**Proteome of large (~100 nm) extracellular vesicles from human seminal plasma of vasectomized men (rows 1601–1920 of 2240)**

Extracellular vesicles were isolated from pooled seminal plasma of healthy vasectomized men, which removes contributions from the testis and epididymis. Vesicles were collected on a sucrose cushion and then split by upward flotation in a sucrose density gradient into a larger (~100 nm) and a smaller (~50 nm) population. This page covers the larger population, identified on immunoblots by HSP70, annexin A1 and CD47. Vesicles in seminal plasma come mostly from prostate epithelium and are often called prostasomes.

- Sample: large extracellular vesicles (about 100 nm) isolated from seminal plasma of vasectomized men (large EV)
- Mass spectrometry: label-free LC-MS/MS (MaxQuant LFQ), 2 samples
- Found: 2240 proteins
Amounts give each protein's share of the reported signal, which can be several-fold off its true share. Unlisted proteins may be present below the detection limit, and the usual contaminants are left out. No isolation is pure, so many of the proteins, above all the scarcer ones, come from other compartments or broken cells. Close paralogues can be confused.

- CSE1L [21 ppm, known location: cytoplasm and nucleus]
- TSN [20 ppm, known location: cytoplasm and nucleus]
- RELCH [20 ppm, known location: recycling endosome and Golgi]
- AIDA [20 ppm]
- NKX3-1 [20 ppm, known location: nucleus]
- SI [20 ppm, known location: apical cell membrane]
- UBE2L6 [20 ppm]
- GBP1 [20 ppm, known location: cytoplasmic vesicle membrane and Golgi]
- PTK7 [20 ppm, known location: membrane and cell junction]
- RPL35A [20 ppm, known location: cytoplasm]
- MVB12B [20 ppm, known location: endosome and late endosome membrane]
- EIF3B [20 ppm, known location: cytoplasm and stress granule]
- CCDC93 [19 ppm, known location: early endosome]
- ARFGAP2 [19 ppm, known location: cytoplasm and Golgi]
- RAB15 [19 ppm, known location: cell membrane]
- TXNRD1 [19 ppm, known location: cytoplasm and nucleus]
- MFSD6 [19 ppm, known location: membrane]
- NLN [19 ppm, known location: mitochondrion and cytoplasm]
- CST4/CST1 [19 ppm, known location: secreted]
- DRG2 [19 ppm, known location: nucleus and cytoplasm]
- ARAF [19 ppm]
- ASAH1 [19 ppm]
- NAA10 [19 ppm, known location: cytoplasm and nucleus]
- GCN1 [19 ppm, known location: cytoplasm]
- SLC15A2 [19 ppm, known location: apical cell membrane and cytoplasmic vesicle]
- TMEFF2 [19 ppm, known location: membrane and secreted]
- BTF3 [19 ppm, known location: cytoplasm and nucleus]
- PLEKHB2 [19 ppm, known location: recycling endosome membrane]
- RAPH1 [19 ppm, known location: cell membrane and cell projection]
- LIMCH1 [18 ppm, known location: cytoplasm and cytoskeleton]
- ACTR10 [18 ppm, known location: cytoplasm and cytoskeleton]
- PIP4K2B [18 ppm, known location: endoplasmic reticulum and cell membrane]
- AFMID [18 ppm, known location: cytoplasm and cytosol]
- ASAP3 [18 ppm, known location: cytoplasm]
- RWDD1 [18 ppm]
- TBC1D17 [18 ppm, known location: cytoplasmic vesicle and autophagosome]
- MAP7 [18 ppm, known location: cytoplasm and perinuclear region]
- PIK3R1 [18 ppm]
- LZIC [18 ppm]
- VAC14 [18 ppm, known location: endosome membrane and microsome membrane]
- MAPRE3 [18 ppm, known location: cytoplasm and cytoskeleton]
- CHMP4C [18 ppm, known location: cytoplasm and cytosol]
- WASHC4 [18 ppm, known location: early endosome]
- DPH5 [18 ppm]
- NAXE [18 ppm, known location: mitochondrion and secreted]
- POLR2C [18 ppm, known location: nucleus]
- TGFBR3 [18 ppm, known location: cell membrane and secreted]
- CD99 [18 ppm, known location: membrane]
- TRIP10 [18 ppm, known location: cytoplasm and cytoskeleton]
- PPIL1 [18 ppm, known location: nucleus]
- EIF2B3 [18 ppm, known location: cytoplasm and cytosol]
- SLC2A5 [17 ppm, known location: apical cell membrane and cell membrane]
- KCMF1 [17 ppm, known location: cytoplasm and late endosome]
- DEF6 [17 ppm, known location: cytoplasm and cell membrane]
- WBP2 [17 ppm, known location: cytoplasm and nucleus]
- VIM [17 ppm, known location: cytoplasm and cytoskeleton]
- THTPA [17 ppm, known location: cytoplasm]
- RNF14 [17 ppm, known location: cytoplasm and nucleus]
- BORCS7 [17 ppm, known location: lysosome]
- WASHC5 [17 ppm, known location: cytoplasm and cytosol]
- GCA [17 ppm, known location: cytoplasm and cytoplasmic granule membrane]
- ATP6AP2 [17 ppm]
- GRN [17 ppm, known location: secreted and lysosome]
- TBC1D13 [17 ppm, known location: membrane and cytoplasm]
- DDR1 [17 ppm, known location: cell membrane and secreted]
- UXS1 [17 ppm, known location: Golgi]
- NECAP1 [17 ppm, known location: cytoplasmic vesicle and clathrin-coated vesicle membrane]
- CYBRD1 [17 ppm, known location: cell membrane and apical cell membrane]
- MAP3K7 [17 ppm, known location: cytoplasm and cell membrane]
- ZBTB8OS [17 ppm]
- TMSB15B/TMSB15A [17 ppm, known location: cytoplasm and cytoskeleton]
- DIP2A [17 ppm, known location: cell membrane and mitochondrion]
- PAWR [17 ppm, known location: cytoplasm and nucleus]
- BAG3 [17 ppm, known location: nucleus and cytoplasm]
- BZW1 [17 ppm]
- FNTA [17 ppm]
- RDH14 [17 ppm]
- TANGO2 [17 ppm, known location: cytoplasm and mitochondrion]
- ENPP3 [17 ppm, known location: cell membrane and apical cell membrane]
- SEC31A [16 ppm, known location: cytoplasm and cytoplasmic vesicle]
- DCTD [16 ppm]
- RAB4B [16 ppm, known location: cell membrane and early endosome membrane]
- RAB2B [16 ppm, known location: cell membrane and endoplasmic reticulum]
- INPPL1 [16 ppm, known location: cytoplasm and cytosol]
- PDE4D [16 ppm, known location: apical cell membrane and cytoplasm]
- PLAA [16 ppm, known location: nucleus and cytoplasm]
- GLUL [16 ppm, known location: cytoplasm and cytosol]
- DFFA [16 ppm, known location: cytoplasm]
- LRATD1 [16 ppm, known location: cytoplasm]
- PPL [16 ppm, known location: cell junction and desmosome]
- PHACTR2 [16 ppm, known location: membrane]
- OAS2 [16 ppm, known location: cytoplasm and perinuclear region]
- CTSZ [16 ppm, known location: lysosome]
- CORO1C [16 ppm, known location: cell membrane and cell projection]
- GNA13 [16 ppm, known location: cell membrane and melanosome]
- BLOC1S2 [16 ppm, known location: cytoplasm and cytoskeleton]
- PDE8B [16 ppm]
- MINDY2 [16 ppm]
- NAE1 [16 ppm, known location: cell membrane]
- HERC4 [16 ppm, known location: cytoplasm and cytosol]
- WDFY3 [16 ppm, known location: nucleus and cytoplasm]
- RILPL1 [16 ppm, known location: cytoplasm and cytosol]
- CCNYL1 [16 ppm, known location: cell membrane]
- USP15 [16 ppm, known location: cytoplasm and nucleus]
- PATE4 [16 ppm, known location: secreted and cytoplasmic vesicle]
- MLF2 [16 ppm, known location: cytoplasm and nucleus]
- KRT19 [15 ppm]
- DEPTOR [15 ppm, known location: lysosome]
- ICA1 [15 ppm, known location: cytoplasm and cytosol]
- CIAO2A [15 ppm, known location: cytoplasm]
- PELO [15 ppm, known location: cytoplasm]
- CC2D1A [15 ppm, known location: cytoplasm and nucleus]
- IRAK4 [15 ppm, known location: cytoplasm]
- CTSD [15 ppm, known location: lysosome and melanosome]
- ARPP19/ENSA [15 ppm, known location: cytoplasm]
- DCAF7 [15 ppm, known location: cytoplasm and nucleus]
- ARHGEF1 [15 ppm, known location: cytoplasm and membrane]
- RBCK1 [15 ppm]
- RPL13A [15 ppm, known location: cytoplasm]
- S100A8 [15 ppm, known location: secreted and cytoplasm]
- JMJD7 [15 ppm, known location: nucleus and cytoplasm]
- WDR13 [15 ppm, known location: nucleus]
- HPCA/HPCAL1 [15 ppm, known location: cytoplasm and cytosol]
- TTC39A [15 ppm]
- SIDT1 [15 ppm, known location: membrane]
- ALG13 [15 ppm, known location: endoplasmic reticulum]
- KL [15 ppm, known location: cell membrane and apical cell membrane]
- MATN2 [15 ppm, known location: secreted]
- FCSK [15 ppm]
- MAP4 [15 ppm, known location: cytoplasm and cytoskeleton]
- QNG1 [15 ppm]
- ECPAS [15 ppm, known location: endoplasmic reticulum and endosome]
- DUOX1 [15 ppm, known location: apical cell membrane]
- PRKRA [15 ppm, known location: cytoplasm and perinuclear region]
- RIPK2 [14 ppm, known location: cytoplasm and cell membrane]
- TTC22 [14 ppm]
- SEPTIN6 [14 ppm, known location: cytoplasm and cytoskeleton]
- RPS25 [14 ppm, known location: cytoplasm]
- ALMS1 [14 ppm, known location: cytoplasm and cytoskeleton]
- TPP2 [14 ppm, known location: cytoplasm and nucleus]
- KARS1 [14 ppm, known location: cytoplasm and cytosol]
- STAT2 [14 ppm, known location: cytoplasm and nucleus]
- CNN3 [14 ppm]
- UBAP1 [14 ppm, known location: cytoplasm and cytosol]
- HSPA13 [14 ppm, known location: microsome and endoplasmic reticulum]
- NIF3L1 [14 ppm, known location: cytoplasm and nucleus]
- CHID1 [14 ppm, known location: secreted and lysosome]
- ME1 [14 ppm, known location: cytoplasm]
- STAT6 [14 ppm, known location: cytoplasm and nucleus]
- RABGGTB [14 ppm]
- PTPRN2 [14 ppm, known location: cytoplasmic vesicle and secretory vesicle membrane]
- SASH1 [14 ppm, known location: cytoplasm]
- FCGBP [14 ppm, known location: secreted]
- MROH1 [14 ppm, known location: lysosome]
- SEMA3F [14 ppm, known location: secreted]
- FAM3B [14 ppm, known location: secreted]
- PRPSAP1 [14 ppm]
- SMIM1 [14 ppm, known location: cell membrane]
- PTK2B [14 ppm, known location: cytoplasm and perinuclear region]
- IGFBP2 [14 ppm, known location: secreted]
- BRCC3 [14 ppm, known location: nucleus and cytoplasm]
- MTMR6 [14 ppm, known location: cytoplasm and endoplasmic reticulum]
- SIGIRR [14 ppm, known location: membrane]
- GDF15 [14 ppm, known location: secreted]
- MAPRE2 [13 ppm, known location: cytoplasm and cytoskeleton]
- APP [13 ppm, known location: cell membrane and membrane]
- MACF1 [13 ppm, known location: cytoplasm and cytoskeleton]
- CRADD [13 ppm, known location: cytoplasm and nucleus]
- AP3M1 [13 ppm, known location: Golgi and cytoplasmic vesicle membrane]
- CAMKK2 [13 ppm, known location: nucleus and cytoplasm]
- APOA4 [13 ppm, known location: secreted]
- MYO1E [13 ppm, known location: cytoplasm and cytoskeleton]
- TSC22D1 [13 ppm, known location: cytoplasm and nucleus]
- CHP1 [13 ppm, known location: nucleus and cytoplasm]
- STMN1 [13 ppm, known location: cytoplasm and cytoskeleton]
- SELENOO [13 ppm, known location: mitochondrion]
- PPP1R3D [13 ppm]
- RPL19 [13 ppm, known location: cytoplasm]
- SNRPD3 [13 ppm, known location: cytoplasm and cytosol]
- TARDBP [13 ppm, known location: nucleus and cytoplasm]
- DNAJC13 [13 ppm, known location: early endosome and early endosome membrane]
- GID8 [13 ppm, known location: cytoplasm and nucleus]
- TMCO4 [13 ppm, known location: membrane]
- SEPHS1 [13 ppm, known location: cell membrane and nucleus]
- TNPO1 [13 ppm, known location: cytoplasm and nucleus]
- HEXB [13 ppm, known location: lysosome and cytoplasmic vesicle]
- PRPF19 [13 ppm, known location: nucleus and nucleoplasm]
- GOLGA3 [12 ppm, known location: cytoplasm and Golgi]
- CAPRIN1 [12 ppm, known location: cytoplasm and cytoplasmic ribonucleoprotein granule]
- CRYZL1 [12 ppm, known location: early endosome]
- RTKN [12 ppm]
- TIMP2 [12 ppm, known location: secreted]
- KIF3B [12 ppm, known location: cytoplasm and cytoskeleton]
- CYRIB [12 ppm, known location: membrane and mitochondrion]
- NR2C2AP [12 ppm, known location: nucleus]
- METAP2 [12 ppm, known location: cytoplasm]
- UROD [12 ppm, known location: cytoplasm and cytosol]
- CARMIL1 [12 ppm, known location: cytoplasm and cytoskeleton]
- SPRYD7 [12 ppm]
- TJP1 [12 ppm, known location: cell membrane and cell junction]
- CCN1 [12 ppm, known location: secreted]
- ARF6 [12 ppm, known location: cytoplasm and cytosol]
- MUC6 [12 ppm, known location: secreted]
- MARVELD3 [12 ppm, known location: membrane and cell junction]
- MEA1 [12 ppm]
- RPL23A [12 ppm, known location: cytoplasm and nucleus]
- ZC3H6 [12 ppm]
- TP53I3 [12 ppm]
- ANO6 [12 ppm, known location: cell membrane]
- EPPK1 [12 ppm, known location: cytoplasm and cytoskeleton]
- G3BP1 [12 ppm, known location: cytoplasm and cytosol]
- SLC9A1 [12 ppm, known location: cell membrane and basolateral cell membrane]
- PAK1 [12 ppm, known location: cytoplasm and cell junction]
- NEDD8-MDP1 [12 ppm]
- ARMC6 [12 ppm]
- RGL2 [12 ppm]
- CLIC6/CLIC5 [12 ppm, known location: cytoplasm and cell membrane]
- FBXL20 [12 ppm, known location: cytoplasm]
- SYTL5 [12 ppm, known location: membrane]
- PAEP [12 ppm, known location: secreted]
- IDNK [12 ppm]
- HAAO [12 ppm, known location: cytoplasm and cytosol]
- TRIM47 [11 ppm, known location: cytoplasm and nucleus]
- ALDH16A1 [11 ppm]
- CLASP2 [11 ppm, known location: cytoplasm and cytoskeleton]
- GIGYF2 [11 ppm]
- KIF3A [11 ppm, known location: cytoplasm and cytoskeleton]
- ARHGAP18 [11 ppm, known location: cytoplasm]
- ATG7 [11 ppm, known location: cytoplasm and preautophagosomal structure]
- TAX1BP3 [11 ppm, known location: cytoplasm and nucleus]
- PARP10 [11 ppm, known location: nucleus and nucleolus]
- CCDC25 [11 ppm, known location: cell membrane and endomembrane system]
- MEMO1 [11 ppm]
- PCTP [11 ppm, known location: cytoplasm]
- HGH1 [11 ppm]
- STAT5B/STAT5A [11 ppm, known location: cytoplasm and nucleus]
- EIF3G [11 ppm, known location: cytoplasm and nucleus]
- GGA1 [11 ppm, known location: Golgi and endosome membrane]
- AASDHPPT [11 ppm, known location: cytoplasm and cytosol]
- CRISPLD1 [11 ppm, known location: secreted]
- ITGB2 [11 ppm, known location: cell membrane and membrane raft]
- ARL15 [11 ppm]
- MICAL1 [11 ppm, known location: cytoplasm and cytoskeleton]
- CAMK2B [11 ppm, known location: cytoplasm and cytoskeleton]
- SPOCK1 [11 ppm, known location: secreted and extracellular space]
- TATDN1 [11 ppm, known location: nucleus]
- RPS9 [10 ppm, known location: cytoplasm and nucleus]
- CSNK2A2 [10 ppm, known location: nucleus and cytoplasm]
- STARD5 [10 ppm]
- CACNA2D2 [10 ppm, known location: membrane]
- BRAF [10 ppm, known location: nucleus and cytoplasm]
- PPP1R3G [10 ppm]
- RBBP4 [10 ppm, known location: nucleus and chromosome]
- BCAS3 [10 ppm, known location: nucleus and cytoplasm]
- CD14 [10 ppm, known location: cell membrane and secreted]
- RIPK1 [10 ppm, known location: cytoplasm and cell membrane]
- SPAST [10 ppm, known location: membrane and endoplasmic reticulum]
- WFDC8 [10 ppm, known location: secreted]
- USP8 [10 ppm, known location: cytoplasm and nucleus]
- SNX18 [10 ppm, known location: endomembrane system and endosome membrane]
- FRK [10 ppm, known location: cytoplasm and nucleus]
- RNF181 [10 ppm]
- LYN [10 ppm, known location: cell membrane and nucleus]
- EIF3K [9.9 ppm, known location: nucleus and cytoplasm]
- TRPM8 [9.9 ppm, known location: cell membrane and membrane raft]
- SEPTIN8 [9.9 ppm, known location: cytoplasm and cytoskeleton]
- PTN [9.9 ppm, known location: secreted]
- PLEKHO2 [9.8 ppm]
- UBE2G1 [9.7 ppm]
- RAP2A [9.7 ppm, known location: midbody and cell projection]
- LSM6 [9.6 ppm, known location: cytoplasm and nucleus]
- GLMP [9.5 ppm, known location: lysosome]
- PSMG4 [9.5 ppm]
- PRRC1 [9.4 ppm, known location: Golgi and cytoplasm]
- RICTOR [9.4 ppm, known location: cell membrane and endoplasmic reticulum]
- EIF3L [9.4 ppm, known location: cytoplasm]
- TAB2 [9.4 ppm, known location: membrane and endosome membrane]
- FAM47DP [9.4 ppm]
- FAM107B [9.4 ppm]
- RRM2B [9.4 ppm, known location: cytoplasm and nucleus]
- NFKB2 [9.3 ppm, known location: nucleus and cytoplasm]
- UMAD1 [9.3 ppm]
- HSPA4L [9.3 ppm, known location: cytoplasm and nucleus]
- HPN [9.3 ppm, known location: cell membrane and apical cell membrane]
- PKN2 [9.3 ppm, known location: cytoplasm and nucleus]
- ARHGEF12 [9.2 ppm, known location: cytoplasm and membrane]
- MTMR14 [9.1 ppm, known location: cytoplasm]
- RPS15 [9.1 ppm, known location: cytoplasm]
- ARHGAP12 [9 ppm]
- BAG6 [8.9 ppm, known location: cytoplasm and cytosol]
- CRISP1 [8.9 ppm]
- MOCS2 [8.9 ppm, known location: cytoplasm and cytosol]
- KIFBP [8.9 ppm, known location: cytoplasm and cytoskeleton]
- TSR2 [8.8 ppm]
- RNF41 [8.8 ppm]
- GAPVD1 [8.8 ppm, known location: membrane and endosome]
- HEXA [8.8 ppm, known location: lysosome]
- ECHDC1 [8.8 ppm, known location: cytoplasm and cytosol]
- CDC37L1 [8.8 ppm, known location: cytoplasm]
- COMMD3 [8.7 ppm, known location: cytoplasm and nucleus]
- NAA50 [8.6 ppm, known location: cytoplasm and nucleus]
- MSLN [8.6 ppm, known location: cell membrane and Golgi]
- OVCA2 [8.6 ppm]
- SPTBN2 [8.6 ppm, known location: cytoplasm and cytoskeleton]
- DAAM1 [8.6 ppm, known location: cytoplasm and cytoskeleton]
- EIF4EBP1 [8.5 ppm, known location: cytoplasm and nucleus]
- SEH1L [8.5 ppm, known location: chromosome and centromere]
- SEMA4A [8.3 ppm, known location: cell membrane]
- ATG4B [8.3 ppm, known location: cytoplasm and cytosol]
- TMA7 [8.3 ppm]
- EIF2B1 [8.3 ppm, known location: cytoplasm and cytosol]
- CTDSP1 [8.2 ppm, known location: nucleus]
- ACAP2 [8.2 ppm, known location: cell membrane and endosome membrane]
- ATRN [8.2 ppm, known location: cell membrane and secreted]
- C1orf21 [8.1 ppm]
- ZNRD2 [8.1 ppm, known location: cytoplasm]
- KPNA6/KPNA5 [8.1 ppm]
- DPYSL2 [8.1 ppm, known location: cytoplasm and cytosol]
- S100A16 [8.1 ppm, known location: nucleus and nucleolus]
- TBL1XR1 [8 ppm, known location: nucleus]